## Escherichia coli Recombination-associated protein RdgC (rdgC) [P36767]

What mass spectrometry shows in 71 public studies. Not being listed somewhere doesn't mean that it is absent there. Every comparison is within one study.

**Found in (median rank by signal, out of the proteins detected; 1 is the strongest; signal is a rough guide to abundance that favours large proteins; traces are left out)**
- cultured cells (Escherichia coli with Escherichia virus T7): rank 510 of 2700 (1 study)
- biofilm: rank 580 of 2100 (2 studies, 420 to 740)
- cultured cells (Escherichia coli with Escherichia phage hildybeyeler): rank 740 of 2400 (1 study)
- cultured cells: rank 730 of 1700 (60 studies, middle half 580 to 830)
- adhered cells: rank 580 of 1000 (1 study)
- cultured cells (Escherichia coli with Eggerthella lenta): rank 750 of 1300 (1 study)

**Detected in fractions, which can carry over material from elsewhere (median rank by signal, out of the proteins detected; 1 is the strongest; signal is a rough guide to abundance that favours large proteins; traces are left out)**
- culture medium (Escherichia phage lambda with Escherichia coli): rank 320 of 1500 (1 study)
- cultured cells, inclusion bodies: rank 320 of 1100 (1 study)
- cultured cells, soluble high molecular weight fraction: rank 510 of 1800 (1 study)
- cultured cells, soluble fraction: rank 610 of 2100 (1 study)

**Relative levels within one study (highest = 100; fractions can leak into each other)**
- fractions of cultured cells: membrane vesicles, gradient fraction 11 100, membrane vesicles, gradient fraction 10 57, membrane vesicles 53, membrane vesicles, gradient fraction 8 51, down to membrane vesicles, gradient fraction 4 31

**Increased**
- periplasmic hGH production (DsbA signal peptide) vs empty vector — Escherichia coli W3110 Δrha cells carrying a rhamnose-inducible expression vector, grown in LB — 1.8x (n=3)
- periplasmic hGH production (Hbp signal peptide) vs empty vector — Escherichia coli W3110 Δrha cells carrying a rhamnose-inducible expression vector, grown in LB — 2.2x (n=3)
- periplasmic hGH production (OmpA signal peptide) vs empty vector — Escherichia coli W3110 Δrha cells carrying a rhamnose-inducible expression vector, grown in LB — 2.4x (n=3)
- periplasmic hGH production (PhoA signal peptide) vs empty vector — Escherichia coli W3110 Δrha cells carrying a rhamnose-inducible expression vector, grown in LB — 1.9x (n=3)
- 0.95 mM glyphosate from start (chronic) vs vehicle control — Escherichia coli K-12 MG1655 cultures in minimal medium — 1.7x (n=3)
- 0.95 mM glyphosate added at 4 h (acute) vs vehicle control — Escherichia coli K-12 MG1655 cultures in minimal medium — 1.9x (n=3)
- corramycin (0.125x MIC) vs DMSO — Escherichia coli ATCC 25922 cells grown in LB to early stationary phase — 2.3x (n=4)
- EPEC-0 infection (2 h) vs uninfected — human SNU-C5 colorectal cancer cells — 4.4x (n=2)
- EPEC-2 infection (2 h) vs uninfected — human SNU-C5 colorectal cancer cells — 16x (n=2)
- EPEC-1 TirAA infection (2 h) vs uninfected — human SNU-C5 colorectal cancer cells — 24x (n=2)

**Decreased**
- early stationary phase vs exponential phase — OOPS interphase (protein-RNA adducts) from UV-cross-linked Escherichia coli K-12 DH5α cells grown in M9LB medium — 1.5x (n=3)
- hfq deletion vs wild type — Escherichia coli K-12 MG1655 cells grown in Gutnick minimal medium and nitrogen-starved for 24 h — 1.3x (n=3)

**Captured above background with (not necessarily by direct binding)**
- RpoB-SPA pull-down vs untagged K12 mock pull-down — anti-FLAG pull-downs from Escherichia coli K12 lysate with TEV elution — 57x (n=3, technical repeats)
- RpoC-3xFLAG pull-down vs no-FLAG control pull-down — anti-FLAG pull-downs from formaldehyde-crosslinked Escherichia coli MG1655 cultures — 3.1x (n=3)